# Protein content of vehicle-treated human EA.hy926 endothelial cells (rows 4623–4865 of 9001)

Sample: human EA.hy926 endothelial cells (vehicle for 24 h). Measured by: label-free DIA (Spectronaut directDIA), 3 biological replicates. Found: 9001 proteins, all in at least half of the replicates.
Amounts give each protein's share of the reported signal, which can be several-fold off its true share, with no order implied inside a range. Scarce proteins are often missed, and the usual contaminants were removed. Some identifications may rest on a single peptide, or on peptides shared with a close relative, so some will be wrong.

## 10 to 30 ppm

• A0A0A6YYK5, Uncharacterized protein
• A1KY36, Cell proliferation-inducing protein 41
• ADAM15
• AGRN
• AMOTL2
• ANAPC10
• AP4M1
• APAF1
• APEX2
• APIP
• ARFGEF1
• ARHGAP31
• ARHGEF11
• ASAP3
• ASH1L
• ATXN1L
• B4GALT5
• B7Z2P6, Peroxisomal biogenesis factor 19
• BAZ2A
• BCAS3
• BIRC2
• BLOC1S2
• BLOC1S3
• BORCS8
• BRD7
• BRMS1L
• BST1
• BTAF1
• C1orf122
• C9orf78
• CAP2
• CARD8
• CASP7
• CCDC90B
• CDCA8
• CDYL
• CEMIP2
• CENPW
• CEP76
• CFAP298
• CHD6
• CHPT1
• CHTF18
• CHURC1
• CKAP2
• CMTM6
• COA7
• COL5A2
• COMMD3
• COMT
• COQ8A
• COX19
• CPSF4
• CYBC1
• DDI2
• DENND4A
• DHX35
• DIPK1B
• DNAAF5
• DPH2
• DSN1
• E2F4
• ELOA
• EP300
• ERBIN
• F8VZX2, cDNA FLJ54752, highly similar to Poly(rC)-binding protein 2
• FBRSL1
• FBXL18
• FLRT2
• FRMD4A
• GDPD1
• GEMIN2
• GGCX
• GID8
• GIT2
• GLIPR1
• GPALPP1
• GPATCH4
• GPR89A/GPR89B
• GRID2
• GRK2
• GRSF1
• GTF2H2/GTF2H2C
• GTF2H5
• GTPBP3
• HAUS5
• HEATR5B
• HECW2
• HELZ2
• IFIT5
• IFT74
• IKBKG
• ING2
• INTS8
• IRF2BPL
• JUNB
• KANSL3
• KDM3A
• KHDC4
• KIAA1217
• KIF1C
• KIF21A
• KIFC1
• KTI12
• L3MBTL2
• LOX
• LPIN2
• LRCH3
• LRRC41
• LYSMD2
• LZTFL1
• MAN2A2
• MANBA
• MAP3K20
• MAP3K4
• MAP3K7
• MAP7D3
• MBLAC2
• MBTPS1
• MCCC1
• MED13
• MED18
• METTL26
• MFGE8
• MICAL1
• MMRN1
• MOB3A
• MPLKIP
• MPP1
• MRPL32
• MRPS10
• MRPS31
• MRTFB
• MTM1
• MTMR1
• MTNAP1
• NAA20
• NCOA3
• NDUFA11
• NDUFB11
• NEFL/NEFM
• NKTR
• NME6
• NOL4
• NTAN1
• NTN4
• NUDT16
• NUDT19
• OK/KNS-cl.6
• PARD3
• PCIF1
• PHF14
• PLGRKT
• PLPP1
• PPAN
• PPP3CB
• PPP4R3B
• PTPMT1
• PTPRJ
• Q8IUI2, MAZ protein
• RAB29
• RETREG2
• RGPD5
• RGS10
• RILPL1
• RNF123
• RNGTT
• RNPC3
• RPS26
• RPS6KB1
• RUFY3
• RXRB
• SCRN2
• SDC1
• SDF2L1
• SELENOM
• SESN2
• SETDB1
• SF3B6
• SHROOM2
• SIPA1L1
• SIRT1
• SIRT5
• SLC12A9
• SLC25A32
• SLC2A3
• SLC39A11
• SLC9A6
• SMAD3
• SMG1
• SMG5
• SPG7
• STK17A
• SYNRG
• SYT1
• SZRD1
• TAOK1
• TASOR2
• TBCEL
• TEDC1
• TGFBR1
• TGFBRAP1
• THTPA
• TIMM10B
• TIPIN
• TLE5
• TMEM126B
• TMEM184C
• TMEM50B
• TNRC18
• TNRC6B
• TOM1
• TOX
• TRAPPC2/TRAPPC2B
• TRAPPC6B
• TRAPPC9
• TRIM44
• TSC2
• TTC38
• TTF2
• TULP1/TUB
• UBAC1
• UBE2G1
• UEVLD
• UFSP2
• USE1
• USP3
• UTP11
• VMA22
• VPS28
• VTI1A
• YEATS2
• YIPF1
• YIPF3
• ZBTB1
• ZBTB10
• ZC3HAV1L
• ZMYM3
• ZMYND11
• ZNF521
• ZNF593
• ZNF609
• ZNF703